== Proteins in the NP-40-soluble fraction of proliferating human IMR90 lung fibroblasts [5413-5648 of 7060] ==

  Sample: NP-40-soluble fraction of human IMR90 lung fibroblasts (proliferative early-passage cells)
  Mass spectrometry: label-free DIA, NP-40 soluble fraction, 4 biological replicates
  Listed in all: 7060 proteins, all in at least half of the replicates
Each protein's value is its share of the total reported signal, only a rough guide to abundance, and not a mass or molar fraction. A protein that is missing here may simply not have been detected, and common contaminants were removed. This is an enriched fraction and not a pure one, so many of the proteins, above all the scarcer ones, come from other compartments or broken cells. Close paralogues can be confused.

rank	gene	amount (ppm)	seen_in	annotated_in
5413	CDR2L	17	4/4	
5414	PANK3	17	4/4	cytoplasm
5415	CDYL	17	4/4	nucleus and chromosome
5416	SLC26A11	17	4/4	cell membrane and lysosome
5417	EIF2D	17	4/4	cytoplasm
5418	SYNRG	17	4/4	cytoplasm and Golgi
5419	RRP1B	17	4/4	nucleus and nucleolus
5420	DDX41	17	4/4	nucleus and cytoplasm
5421	RASSF8	17	2/4	
5422	NUMA1	17	4/4	nucleus and nucleoplasm
5423	FLAD1	17	4/4	mitochondrion and cytoplasm
5424	PRMT7	17	4/4	cytoplasm and cytosol
5425	UTP14A	17	4/4	nucleus and nucleolus
5426	GATAD2B	17	4/4	nucleus and chromosome
5427	CDK11B	17	2/4	cytoplasm and nucleus
5428	BAG1	17	4/4	nucleus and cytoplasm
5429	MTCL1	17	4/4	lateral cell membrane and apical cell membrane
5430	TM7SF2	17	4/4	microsome membrane and endoplasmic reticulum
5431	RIOK2	17	4/4	cytoplasm
5432	SKA1	17	4/4	cytoplasm and cytoskeleton
5433	NOC2L	17	4/4	nucleus and nucleoplasm
5434	SCYL3	17	4/4	cytoplasm and Golgi
5435	PPT2	17	4/4	lysosome
5436	ERCC1	17	4/4	nucleus and cytoplasm
5437	RNF141	17	4/4	membrane
5438	USP6NL	17	4/4	Golgi and cytoplasmic vesicle
5439	ZFYVE26	17	2/4	cytoplasm and cytoskeleton
5440	RELCH	17	4/4	recycling endosome and Golgi
5441	AP4B1	17	4/4	Golgi
5442	GAS2L1	17	4/4	
5443	ANKRD35	17	4/4	
5444	NSUN5	17	4/4	nucleus and nucleolus
5445	CWC27	17	4/4	nucleus
5446	LGALSL	17	4/4	
5447	STXBP5	17	4/4	cytoplasm and cell membrane
5448	MYO1E	17	4/4	cytoplasm and cytoskeleton
5449	RABGAP1L	17	4/4	
5450	MED23	17	4/4	nucleus
5451	GATAD2A	17	4/4	nucleus and chromosome
5452	TERF2	17	4/4	nucleus and chromosome
5453	COA6	17	4/4	mitochondrion
5454	FIP1L1	17	4/4	nucleus
5455	EEPD1	17	4/4	
5456	ARFGEF1	16	4/4	cytoplasm and perinuclear region
5457	PIP5K1A	16	4/4	cell membrane and cytoplasm
5458	BIRC2	16	4/4	cytoplasm and nucleus
5459	SLC12A7	16	4/4	cell membrane
5460	MEPCE	16	4/4	nucleus
5461	HMGN4	16	4/4	nucleus
5462	TMUB1	16	4/4	
5463	CASP8	16	4/4	cytoplasm and nucleus
5464	AKAP10	16	4/4	mitochondrion and membrane
5465	C6orf47	16	4/4	
5466	KDM5C	16	4/4	nucleus
5467	FAM83D	16	4/4	cytoplasm and cytoskeleton
5468	SUPT7L	16	4/4	nucleus
5469	TAB2	16	4/4	membrane and endosome membrane
5470	WDR70	16	4/4	
5471	RTF2	16	4/4	chromosome
5472	TMEM161A	16	4/4	membrane
5473	RAD51	16	4/4	nucleus and cytoplasm
5474	KYNU	16	4/4	cytoplasm and cytosol
5475	MDFIC	16	4/4	nucleus and nucleolus
5476	RAB5IF	16	4/4	endoplasmic reticulum and mitochondrion
5477	SLC8A1	16	4/4	cell membrane
5478	DCAF6	16	4/4	nucleus
5479	RGN	16	4/4	cytoplasm
5480	ADGRL2	16	4/4	postsynaptic cell membrane
5481	NDUFAF6	16	4/4	mitochondrion and cytoplasm
5482	AP4M1	16	4/4	Golgi and early endosome
5483	RFC5	16	4/4	nucleus
5484	SEC24B	16	4/4	cytoplasmic vesicle and copii-coated vesicle membrane
5485	LRCH3	16	4/4	cytoplasm
5486	ZBED1	16	4/4	nucleus and pml body
5487	LRRC14	16	4/4	cytoplasm
5488	MTSS2	16	4/4	cytoplasm and cell projection
5489	SLC27A4	16	4/4	endoplasmic reticulum
5490	NDRG4	16	3/4	cytoplasm and cytosol
5491	EXOSC3	16	4/4	cytoplasm and nucleus
5492	KIAA0513	16	4/4	cytoplasm
5493	PQBP1	16	4/4	nucleus and cytoplasmic granule
5494	TOE1	16	4/4	nucleus and nucleolus
5495	LRCH4	16	4/4	cell membrane
5496	SEPTIN6	16	4/4	cytoplasm and cytoskeleton
5497	SFXN5	16	4/4	mitochondrion
5498	TUBGCP2	16	4/4	cytoplasm and cytoskeleton
5499	SH3PXD2A	16	4/4	cytoplasm and cell projection
5500	CDK14	16	4/4	cell membrane and cytoplasm
5501	GALNT11	16	2/4	Golgi
5502	DVL3	16	4/4	cytoplasm
5503	YTHDC2	16	3/4	cytoplasm and perinuclear region
5504	ANKRD13D	16	4/4	cell membrane and late endosome
5505	RIOK1	16	4/4	cytoplasm and cytosol
5506	SCD5	16	4/4	endoplasmic reticulum
5507	LATS1	16	4/4	cytoplasm and cytoskeleton
5508	HIGD1A	16	4/4	mitochondrion
5509	UBR5	16	4/4	nucleus and cytoplasm
5510	SHKBP1	16	4/4	lysosome
5511	MICALL2	16	4/4	cell membrane and cell junction
5512	SNX16	16	4/4	early endosome membrane and late endosome membrane
5513	PALM	16	4/4	cell membrane and cell projection
5514	GALC	16	4/4	lysosome
5515	TARS2	16	4/4	mitochondrion
5516	KIF1B	16	4/4	cytoplasm and cytoskeleton
5517	VAMP4	16	4/4	Golgi
5518	B3GALT6	16	4/4	Golgi
5519	SHB	16	4/4	cytoplasm and cell membrane
5520	ABRAXAS1	16	4/4	nucleus
5521	TANC2	16	4/4	
5522	KCTD3	16	4/4	cell membrane
5523	F2R	16	4/4	cell membrane
5524	GALNT3	16	4/4	Golgi
5525	SYNE1	16	4/4	nucleus and cytoplasm
5526	KRT7	16	4/4	cytoplasm
5527	MLPH	16	4/4	cytoplasm
5528	CCPG1	16	2/4	cytoplasmic granule membrane
5529	MAPRE2	16	4/4	cytoplasm and cytoskeleton
5530	LEMD2	16	4/4	nucleus and cytoplasm
5531	WDR37	16	4/4	cytoplasm and nucleus
5532	SCAF8	16	4/4	nucleus
5533	TMEM260	16	4/4	endoplasmic reticulum and membrane
5534	POLDIP3	16	4/4	nucleus and cytoplasm
5535	XRCC1	16	4/4	nucleus and chromosome
5536	DFFB	16	3/4	cytoplasm and nucleus
5537	ASCC3	16	4/4	nucleus and cytoplasm
5538	INTS9	16	4/4	nucleus and cytoplasm
5539	COL14A1	16	4/4	secreted and extracellular space
5540	WIPF2	16	4/4	cytoplasm and cytoskeleton
5541	MMADHC	16	4/4	cytoplasm and mitochondrion
5542	CCDC127	16	2/4	
5543	SYNJ1	16	4/4	
5544	H1-1	16	4/4	nucleus and chromosome
5545	RACGAP1	16	4/4	nucleus and cytoplasm
5546	BCKDK	16	4/4	mitochondrion
5547	XYLT1	16	4/4	Golgi and secreted
5548	KIF16B	16	4/4	cytoplasm and cytoskeleton
5549	SAFB	16	4/4	nucleus
5550	PNPLA6	16	4/4	endoplasmic reticulum
5551	TMPPE	16	4/4	membrane
5552	PRMT9	16	4/4	cytoplasm
5553	PIP5K1C	16	4/4	cell membrane and endomembrane system
5554	OS9	16	4/4	endoplasmic reticulum
5555	S1PR1	16	4/4	cell membrane and endosome
5556	TBC1D1	16	4/4	nucleus
5557	CLCN6	16	4/4	late endosome membrane
5558	TAF9B	16	4/4	nucleus
5559	RB1CC1	16	4/4	nucleus and cytoplasm
5560	GATB	16	3/4	mitochondrion
5561	BOLA1	16	3/4	mitochondrion
5562	LIG4	16	4/4	nucleus
5563	THOC5	16	4/4	nucleus and cytoplasm
5564	PRKAG2	16	4/4	
5565	CYTH3	15	4/4	cytoplasm and cytosol
5566	VRK2	15	4/4	cytoplasm and endoplasmic reticulum
5567	TARS3	15	4/4	cytoplasm and nucleus
5568	ARMC10	15	4/4	endoplasmic reticulum and mitochondrion
5569	ZFYVE16	15	4/4	cytoplasm and early endosome membrane
5570	Mgu	15	4/4	cytoplasm and cytosol
5571	LMBRD2	15	4/4	cell membrane
5572	TMEM160	15	4/4	mitochondrion
5573	ARFGEF2	15	4/4	cytoplasm and membrane
5574	CELF2	15	4/4	nucleus and cytoplasm
5575	INAFM2	15	4/4	membrane
5576	MID1IP1	15	4/4	nucleus and cytoplasm
5577	CCNY	15	4/4	cell membrane and nucleus
5578	HDDC3	15	4/4	
5579	RBIS	15	4/4	nucleus and nucleolus
5580	LMF1	15	4/4	endoplasmic reticulum
5581	PDCD2L	15	4/4	
5582	STARD13	15	4/4	cytoplasm and membrane
5583	TUSC2	15	4/4	
5584	IK	15	4/4	nucleus and nucleoplasm
5585	CRYL1	15	2/4	cytoplasm
5586	TTC7B	15	4/4	cytoplasm and cytosol
5587	DGCR8	15	4/4	nucleus and nucleolus
5588	TMUB2	15	4/4	membrane
5589	AZI2	15	4/4	cytoplasm
5590	FRYL	15	4/4	
5591	TIMELESS	15	4/4	nucleus and chromosome
5592	TASOR	15	4/4	nucleus and chromosome
5593	FBXL18	15	4/4	
5594	NSMCE4A	15	4/4	nucleus and chromosome
5595	SLC35F2	15	4/4	membrane
5596	TRPC4AP	15	4/4	cytoplasm and perinuclear region
5597	BCL7C	15	4/4	
5598	ARSD	15	4/4	lysosome
5599	PROS1	15	4/4	
5600	KATNAL1	15	4/4	cytoplasm and cytoskeleton
5601	ARHGAP21	15	4/4	
5602	FGD1	15	4/4	cytoplasm and cell projection
5603	TMEM44	15	2/4	membrane
5604	KIDINS220	15	4/4	membrane and late endosome
5605	KLHL20	15	4/4	cytoplasm and perinuclear region
5606	FUOM	15	4/4	
5607	PDLIM3	15	4/4	cytoplasm and myofibril
5608	EXOC4	15	4/4	midbody and midbody ring
5609	INA	15	3/4	
5610	GFPT2	15	4/4	
5611	TTC17	15	4/4	cytoplasm and cell membrane
5612	PIK3R1	15	4/4	
5613	RASAL2	15	4/4	
5614	PXMP4	15	4/4	peroxisome
5615	TMEM222	15	4/4	membrane and cell projection
5616	ARMCX1	15	4/4	mitochondrion
5617	SLC35E1	15	4/4	membrane
5618	ATAD1	15	4/4	mitochondrion and peroxisome
5619	RAB9B	15	2/4	cell membrane and cytoplasmic vesicle
5620	GALK2	15	4/4	
5621	TBC1D2B	15	4/4	early endosome
5622	HTT	15	4/4	cytoplasm and nucleus
5623	SAMD4A	15	4/4	cytoplasm and cell projection
5624	JMJD4	15	2/4	cytoplasm
5625	PCTP	15	4/4	cytoplasm
5626	FAM234B	15	4/4	membrane and Golgi
5627	MAP4K5	15	4/4	cytoplasm
5628	PRKRIP1	15	4/4	nucleus and nucleolus
5629	DNAJB12	15	4/4	endoplasmic reticulum and nucleus
5630	TUT1	15	4/4	nucleus and nucleolus
5631	SYTL2	15	4/4	
5632	MICALL1	15	4/4	recycling endosome membrane and late endosome membrane
5633	CTH	15	4/4	cytoplasm
5634	MT-ATP8	15	2/4	mitochondrion
5635	EIF4ENIF1	15	4/4	cytoplasm and p-body
5636	PCBP3	15	4/4	cytoplasm
5637	KMT2D	15	4/4	nucleus
5638	NACAD	15	4/4	cytoplasm and nucleus
5639	SPRY4	15	4/4	cytoplasm and cell projection
5640	AFAP1	15	4/4	cytoplasm and cytoskeleton
5641	MBD2	15	4/4	nucleus and chromosome
5642	NMD3	15	4/4	cytoplasm and nucleus
5643	LHPP	15	4/4	cytoplasm and nucleus
5644	INTS7	15	4/4	nucleus and chromosome
5645	SMARCAL1	15	4/4	nucleus
5646	NARF	15	4/4	nucleus
5647	ELL	15	4/4	nucleus and cajal body
5648	SMG9	15	4/4	